## Proteome of untreated mouse RAW264.7 macrophage cells (rows 1–304 of 4874)

RAW264.7 is a widely used mouse macrophage-like cell line derived from a virus-induced leukaemia. In this study the untreated cells served as the unpolarized (M0) reference state for classical (M1) and alternative (M2) activation. Whole-cell lysates were digested with trypsin and measured by label-free mass spectrometry.

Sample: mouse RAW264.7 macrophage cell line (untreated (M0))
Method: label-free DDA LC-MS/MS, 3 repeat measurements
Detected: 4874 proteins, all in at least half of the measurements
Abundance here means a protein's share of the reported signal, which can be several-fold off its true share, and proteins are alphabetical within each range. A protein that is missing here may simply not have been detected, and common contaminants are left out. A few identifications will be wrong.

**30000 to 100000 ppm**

Actb
H4c1
Pkm

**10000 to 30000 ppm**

Eef1a1
Eno1
Gapdh
H2az2
H2bc3
H3c1

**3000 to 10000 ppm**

Aldoa
Anxa2
Anxa5
Atp5f1b
Calr
Eef2
Flna
H1-2
H2ac20
Hsp90ab1
Hsp90b1
Hspa5
Hspa8
Hspd1
Lcp1
Ldha
Lmna
Msn
Myh9
Ncl
Npm1
Pdia3
Pgk1
Plec
Ppia
Prdx1
Rps27a
Tkt
Tln1
Tuba1a
Tubb4b
Vim

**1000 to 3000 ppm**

Acaa1a
Actn4
Actr3
Akr1b1
Aldh2
Arf1
Arhgdia
Atp1a1
Atp5f1a
Ca2
Calm2
Canx
Cap1
Capg
Cct2
Cct3
Cct6a
Cct7
Cct8
Cfl1
Cltc
Coro1a
Ddx39b
Ddx5
Dync1h1
Eef1g
Eif4a1
Eif5a
Eprs1
Fasn
G6pdx
Gdi2
Got2
Gpi
Gsn
H1-5
Hmgb2
Hnrnpa2b1
Hnrnpa3
Hnrnpk
Hnrnpm
Hnrnpu
Hsp90aa1
Hspa4
Hspa9
Hspe1
Hyou1
Idh1
Iqgap1
Lars1
Lgals3
Lrp1
Lyz2
Mdh2
Mif
Nme1
Numa1
P4hb
Pa2g4
Pabpc1
Pcbp1
Pcna
Pfn1
Pgam1
Pgd
Phgdh
Ppib
Psap
Psmd13
Psmd6
Rack1
Ran
Rcc2
Rnh1
Rpl10
Rpl10a
Rpl13
Rpl14
Rpl15
Rpl18
Rpl23
Rpl23a
Rpl3
Rpl4
Rpl5
Rpl6
Rpl7
Rpl7a
Rpl8
Rpl9
Rplp0
Rplp2
Rps13
Rps15a
Rps16
Rps18
Rps2
Rps3
Rps3a
Rps4x
Rps6
Rps8
Rps9
Rpsa
S100a4
S100a6
Set
Shmt2
Slc25a4
Slc25a5
Snd1
Taldo1
Tcp1
Tpi1
Tpm3
Tubb5
Tubb6
Txn
Uba1
Urod
Vcp
Ywhae
Ywhaz

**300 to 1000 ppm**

Aars1
Aco2
Acta1
Actr2
Anp32a
Anxa1
Anxa4
Arhgdib
Arpc1b
Arpc2
Atic
Atp2a2
Atp6v1a
Cand1
Cct4
Cct5
Clic1
Clpb
Copa
Cs
Ctsd
Cybb
Cycs
Dars1
Ddx21
Ddx3x
Dhx9
Dnajb12
Dock2
Dpysl2
Eef1b
Eif3a
Eif3b
Eif4g1
Fbl
Fermt3
Fkbp4
Ganab
Gcn1
Glud1
Gnai2
Gusb
H1-4
Hdgf
Hdlbp
Hint1
Hmgb1
Hnrnpa1
Hnrnpab
Hnrnpc
Hnrnpd
Hnrnpf
Hnrnph1
Hnrnpl
Iars1
Idh2
Idh3a
Kpnb1
Lgals1
Lmnb1
Lmnb2
Mdh1
Mtco2
Mybbp1a
Myl6
Nars1
Nme2
Nop56
Park7
Pdia4
Pdia6
Pebp1
Phb1
Phb2
Ppp2r1a
Prdx2
Prdx6
Prpf8
Psat1
Psma1
Ptges3
Ptma
Ptpn6
Rab7a
Rac2
Rars1
Rhoa
Rnf213
Rpl12
Rpl13a
Rpl17
Rpl18a
Rpl19
Rpl24
Rpl26
Rpl27
Rpl27a
Rpl30
Rpl31
Rpl32
Rpl35
Rpl35a
Rpn1
Rps10
Rps11
Rps12
Rps14
Rps17
Rps19
Rps20
Rps21
Rps26
Rps7
Rtn4
Sars1
Sdha
Serbp1
Sf3b1
Sfpq
Slc25a3
Smarca5
Smarcc2
Smc4
Sod1
Ssb
Stip1
Supt16h
Syncrip
Tagln2
Tars1
Upf1
Vars1
Vdac1
Vdac2
Vps13c
Vwa5a
Wdr1
Xpo5
Yars1
Ywhaq

The most abundant proteins are core cellular machinery: actin, histones, translation elongation factors, chaperones, and glycolytic enzymes such as Pkm, Eno1, Gapdh, Pgk1, Aldoa and Ldha. Plastin-2 (Lcp1), an actin-bundling protein largely restricted to leukocytes, also ranks near the top, consistent with a haematopoietic origin. The replicates are repeat injections of one pooled lysate, so they do not capture variation between cultures.